# Arabidopsis thaliana At1g09620 Leucine--tRNA ligase, cytoplasmic

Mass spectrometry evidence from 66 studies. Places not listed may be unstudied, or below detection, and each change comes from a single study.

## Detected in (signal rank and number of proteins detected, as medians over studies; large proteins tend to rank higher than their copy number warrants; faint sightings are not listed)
- leaf epidermis (Arabidopsis thaliana with Fusarium graminearum) | no. 190 of 3600 (1 study)
- leaf epidermis | no. 220 of 3700 (1 study)
- mature pollen | no. 330 of 3700 (1 study)
- cell suspension culture | no. 480 of 4800 (1 study)
- whole plant | no. 580 of 4600 (5 studies, 270 to 1200)
- seedling | no. 590 of 4200 (18 studies, middle half 380 to 900)
- leaf | no. 520 of 2600 (13 studies, middle half 460 to 740)
- root | no. 850 of 5700 (6 studies, 420 to 1400)
- rosette | no. 590 of 2500 (5 studies, 320 to 1000)
- shoot | no. 940 of 4400 (5 studies, 280 to 1200)
- seed | no. 970 of 4600 (2 studies, 590 to 1400)
- cultured cells | no. 950 of 3500 (3 studies, 510 to 1000)
- seedling (Arabidopsis thaliana with Actinacidiphila cocklensis) | no. 800 of 2400 (1 study)
- seedling (Arabidopsis thaliana with Actinacidiphila bryophytorum) | no. 880 of 2400 (1 study)
- embryo | no. 1000 of 1900 (1 study)
- dry seed | no. 1300 of 2800 (1 study)

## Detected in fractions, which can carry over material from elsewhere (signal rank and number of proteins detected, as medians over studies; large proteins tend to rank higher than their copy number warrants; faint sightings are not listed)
- inflorescence, nuclei-enriched extract | no. 53 of 3200 (1 study)
- cotyledon, soluble fraction | no. 80 of 1800 (1 study)
- cell suspension culture, soluble fraction | no. 380 of 6000 (1 study)
- leaf, membranes | no. 450 of 2000 (2 studies, 180 to 720)
- chloroplasts | no. 610 of 3700 (1 study)
- leaf, ammonium sulfate fraction | no. 370 of 1300 (1 study)
- hypocotyl, cytosol | no. 820 of 2900 (1 study)
- seed, polysomes | no. 1400 of 5300 (1 study)
- seed, monosomes | no. 1700 of 5900 (1 study)

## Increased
- simultaneous copper and iron deficiency vs control, in rosette leaves of hydroponically grown Arabidopsis thaliana Col-0 plants: 1.6x (n=4)
- proUBQ10::sfGFP-MfnG (OMY-producing) vs wild type, in shoots of 14-day-old Arabidopsis thaliana seedlings grown on MS Gelzan plates: 1.7x (n=3)

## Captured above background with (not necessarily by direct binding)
- mtIF3-HA pull-down vs wild-type control pull-down, in anti-HA pull-downs from mitochondria purified from Arabidopsis thaliana: 7.5x (n=2)
- SWP73A-YFP pull-down vs YFP-only control, in anti-GFP pull-downs from three-week-old Arabidopsis thaliana plants: 3.3x (n=6)
- SWP73B-YFP pull-down vs YFP-only control, in anti-GFP pull-downs from three-week-old Arabidopsis thaliana plants: 4.5x (n=6)
- SWI3D-YFP pull-down vs YFP-only control, in anti-GFP pull-downs from three-week-old Arabidopsis thaliana plants: 3.9x (n=3)